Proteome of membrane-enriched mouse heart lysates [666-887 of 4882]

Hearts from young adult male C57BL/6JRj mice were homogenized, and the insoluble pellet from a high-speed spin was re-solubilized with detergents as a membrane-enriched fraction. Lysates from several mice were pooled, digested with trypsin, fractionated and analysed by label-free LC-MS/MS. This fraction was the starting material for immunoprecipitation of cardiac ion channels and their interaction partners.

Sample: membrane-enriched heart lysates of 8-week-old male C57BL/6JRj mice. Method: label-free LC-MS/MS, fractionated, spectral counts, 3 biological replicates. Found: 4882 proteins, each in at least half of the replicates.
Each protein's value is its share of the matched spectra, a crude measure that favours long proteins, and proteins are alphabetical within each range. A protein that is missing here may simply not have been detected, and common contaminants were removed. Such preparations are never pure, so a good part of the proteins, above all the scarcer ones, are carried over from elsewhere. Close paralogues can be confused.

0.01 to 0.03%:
* Abcb10 [Q9JI39]
* Ablim1 [Q8K4G5]
* Ace [P09470]
* Acsf2 [Q8VCW8]
* Acsl6 [Q91WC3]
* Actr3 [Q99JY9]
* Add1 [Q9QYC0]
* Adh5 [P28474]
* Adk [P55264]
* Adsl [P54822]
* Afg1l [Q3V384]
* Agpat3 [Q9D517]
* Agrn [A2ASQ1]
* Ahsg [P29699]
* Ak4 [Q9WUR9]
* Akap1 [O08715]
* Aldh1a1 [P24549]
* Aldh3a2 [P47740]
* Anxa1 [P10107]
* Anxa11 [P97384]
* Anxa3 [O35639]
* Anxa7 [Q07076]
* Apmap [Q9D7N9]
* Apoa2 [P09813]
* Apoh [Q01339]
* Arcn1 [Q5XJY5]
* Arhgdia [Q99PT1]
* Atic [Q9CWJ9]
* Atp2a3 [Q64518]
* Auh [Q9JLZ3]
* Bckdhb [Q6P3A8]
* Blvrb [Q923D2]
* Bphl [Q8R164]
* C1qbp [O35658]
* C4b [P01029]
* Ca3 [P16015]
* Camk2d [Q6PHZ2]
* Cand1 [Q6ZQ38]
* Capn2 [O08529]
* Capza2 [P47754]
* Cav1 [P49817]
* Cbr1 [P48758]
* Cbr4 [Q91VT4]
* Ccdc47 [Q9D024]
* Ccdc51 [Q3URS9]
* Ces1c [P23953]
* Cfh [P06909]
* Clasp1 [Q80TV8]
* Clip1 [Q922J3]
* Clpb [Q60649]
* Cluh [Q5SW19]
* Cndp2 [Q9D1A2]
* Col6a2 [Q02788]
* Copb1 [Q9JIF7]
* Copg2 [Q9QXK3]
* Cops4 [O88544]
* Coro1c [Q9WUM4]
* Cox7c [P17665]
* Cyb5b [Q9CQX2]
* Daam1 [Q8BPM0]
* Dctn2 [Q99KJ8]
* Ddx1 [Q91VR5]
* Ddx39b [Q9Z1N5]
* Ddx5 [Q61656]
* Dlg1 [Q811D0]
* Dnaja4 [Q9JMC3]
* Dpep1 [P31428]
* Dpysl3 [Q62188]
* Dsg2 [O55111]
* Dstn [Q9R0P5]
* Dtna [Q9D2N4]
* Dync1i2 [O88487]
* Eef1a1 [P10126]
* Eftud2 [O08810]
* Eif4g2 [Q62448]
* Eif5a [P63242]
* Ephx1 [Q9D379]
* Esd [Q9R0P3]
* Ezr [P26040]
* F13a1 [Q8BH61]
* Fhl1 [P97447]
* Fhod3 [Q76LL6]
* Fis1 [Q9CQ92]
* Fkbp1a [P26883]
* Fkbp3 [Q62446]
* Fkbp4 [P30416]
* Flii [Q9JJ28]
* Fmo2 [Q8K2I3]
* Gcn1 [E9PVA8]
* Gja1 [P23242]
* Glod4 [Q9CPV4]
* Gnb1 [P62874]
* Grhpr [Q91Z53]
* Grpel1 [Q99LP6]
* Gsn [P13020]
* Gsta4 [P24472]
* Gsto1 [O09131]
* Gyg1 [Q9R062]
* Gys1 [Q9Z1E4]
* Hhatl [Q9D1G3]
* Hint2 [Q9D0S9]
* Hmgcl [P38060]
* Hnrnpc [Q9Z204]
* Hspa4l [P48722]
* Htra2 [Q9JIY5]
* Hyou1 [Q9JKR6]
* Idh1 [O88844]
* Inppl1 [Q6P549]
* Ipo5 [Q8BKC5]
* Itga2b [Q9QUM0]
* Kng1 [O08677]
* Kyat3 [Q71RI9]
* L2hgdh [Q91YP0]
* Lcp1 [Q61233]
* Lman1 [Q9D0F3]
* Lman2 [Q9DBH5]
* Lta4h [P24527]
* Macroh2a1 [Q9QZQ8]
* Mcam [Q8R2Y2]
* Mecr [Q9DCS3]
* Mff [Q6PCP5]
* Mfge8 [P21956]
* Mia3 [Q8BI84]
* Mif [P34884]
* Mpc1 [P63030]
* Mpp1 [P70290]
* Mrpl15 [Q9CPR5]
* Mrpl37 [Q921S7]
* Mrps22 [Q9CXW2]
* Mrps30 [Q9D0G0]
* Mtfp1 [Q9CRB8]
* Mthfd1 [Q922D8]
* Myh7 [Q91Z83]
* Naalad2 [Q9CZR2]
* Ncl [P09405]
* Ndufa1 [O35683]
* Ndufaf1 [Q9CWX2]
* Ndufaf2 [Q59J78]
* Nherf2 [Q9JHL1]
* Nid2 [O88322]
* Nit2 [Q9JHW2]
* Npm1 [Q61937]
* Nt5c3a [Q9D020]
* Nucb1 [Q02819]
* Oplah [Q8K010]
* Osbp [Q3B7Z2]
* Pa2g4 [P50580]
* Pabpc1 [P29341]
* Pakap [O54931]
* Pals2 [Q9JLB0]
* Pdia6 [Q922R8]
* Pdk1 [Q8BFP9]
* Pdk2 [Q9JK42]
* Pdp1 [Q3UV70]
* Pdpr [Q7TSQ8]
* Pecam1 [Q08481]
* Pfkl [P12382]
* Pi4ka [E9Q3L2]
* Pmpca [Q9DC61]
* Pmpcb [Q9CXT8]
* Postn [Q62009]
* Ppa1 [Q9D819]
* Ppp1r12a [Q9DBR7]
* Prelp [Q9JK53]
* Prkaa2 [Q8BRK8]
* Prkar1a [Q9DBC7]
* Psmc2 [P46471]
* Psmc5 [P62196]
* Psmc6 [P62334]
* Psmd11 [Q8BG32]
* Psmd3 [P14685]
* Psme1 [P97371]
* Rab18 [P35293]
* Rab1b [Q9D1G1]
* Rab5a [Q9CQD1]
* Rac1/Rac3 [P63001]
* Rars1 [Q9D0I9]
* Rasa3 [Q60790]
* Rasip1 [Q3U0S6]
* Rdx [P26043]
* Rpl10/Rpl10l [Q6ZWV3]
* Rpl6 [P47911]
* Rpl7 [P14148]
* Rpl7a [P12970]
* Rpl8 [P62918]
* Rps13 [P62301]
* Rps15a [P62245]
* Rps7 [P62082]
* Rps8 [P62242]
* Rras2 [P62071]
* Rsu1 [Q01730]
* S100a1 [P56565]
* Sco1 [Q5SUC9]
* Sdr39u1 [Q5M8N4]
* Sec22b [O08547]
* Sec31a [Q3UPL0]
* Slc25a22 [Q9D6M3]
* Slc25a31 [Q3V132]
* Slc30a9 [Q5IRJ6]
* Snx2 [Q9CWK8]
* Spr [Q64105]
* Stoml2 [Q99JB2]
* Sun2 [Q8BJS4]
* Syncrip [Q7TMK9]
* Syne1 [Q6ZWR6]
* Taco1 [Q8K0Z7]
* Tbrg4 [Q91YM4]
* Tgm2 [P21981]
* Thbs1 [P35441]
* Timm50 [Q9D880]
* Tmem143 [Q8VD26]
* Top2b [Q64511]
* Tpm3 [P21107]
* Tuba1b [P05213]
* Tubb5 [P99024]
* Twf2 [Q9Z0P5]
* Txn [P10639]
* Txnrd2 [Q9JLT4]
* Vps35 [Q9EQH3]
* Vwa5a [Q99KC8]
* Xpo1 [Q6P5F9]
* Ywhah [P68510]